== Rattus norvegicus Pcdh7 Protocadherin 7 ==

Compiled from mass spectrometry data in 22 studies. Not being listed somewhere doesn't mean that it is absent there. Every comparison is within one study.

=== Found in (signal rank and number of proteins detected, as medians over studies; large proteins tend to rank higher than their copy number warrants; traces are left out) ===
• hippocampus [#2600 of 8000 (3 studies, 1400 to 3700)]
• spinal cord [#2400 of 6700 (2 studies, 730 to 4100)]
• atrial cardiomyocytes [#2000 of 4400 (1 study)]
• medial amygdala [#2400 of 4500 (1 study)]
• cardiomyocytes [#2700 of 5500 (1 study)]
• cortical neurons [#2600 of 4700 (1 study)]
• neurointermediate lobe of pituitary [#3200 of 7400 (2 studies, 2900 to 3600)]
• primitive heart tube [#3200 of 7100 (1 study)]
• medial prefrontal cortex [#2600 of 4500 (1 study)]
• frontal cortex [#3000 of 5800 (2 studies, 2800 to 3200)]
• left atrium [#3100 of 5600 (1 study)]
• right atrium [#3200 of 5700 (1 study)]
• brain [#3400 of 6100 (2 studies, 2500 to 4300)]
• nucleus accumbens [#3500 of 5900 (2 studies, 3100 to 3800)]
• heart [#4000 of 6700 (1 study)]
• left ventricle [#3700 of 5400 (1 study)]

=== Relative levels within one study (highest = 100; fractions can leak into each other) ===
• left atrium 100, right atrium 87, left ventricle 50, right ventricle 39

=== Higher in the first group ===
• angiotumoroid (tumor cells plus microvascular fragments) vs microvascular fragment spheroid [angiotumoroids of primary rat breast tumor cells co-cultured with adipose-derived microvascular fragments in low-attachment culture vs spheroids of rat adipose-derived microvascular fragments grown in low-attachment culture]: quantified only in Angiotumoroid (n=4)

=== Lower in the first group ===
• Tbx18 transduction vs GFP transduction [neonatal rat ventricular myocytes in culture]: 1.3-fold (n=5)

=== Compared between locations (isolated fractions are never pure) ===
• left atrium vs left ventricle [heart tissue of rats]: 1.9-fold higher (n=3)
• right atrium vs right ventricle [heart tissue of rats]: 2.1-fold higher (n=3)